**Ovis aries JEQ12_016815 Transforming growth factor-beta-induced protein ig-h3 [A0A6P3YLI9]**

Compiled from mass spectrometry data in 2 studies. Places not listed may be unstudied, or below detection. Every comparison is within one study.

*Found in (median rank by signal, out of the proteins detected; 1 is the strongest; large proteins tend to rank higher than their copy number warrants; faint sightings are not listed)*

- liver: #980 of 4800 (1 study)

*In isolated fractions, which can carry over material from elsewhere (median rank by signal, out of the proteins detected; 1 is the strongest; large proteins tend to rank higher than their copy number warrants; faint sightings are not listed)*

- amniotic epithelial cells, microvesicle-depleted culture medium: #12 of 2100 (1 study)
- amniotic epithelial cells, culture medium: #17 of 2400 (1 study)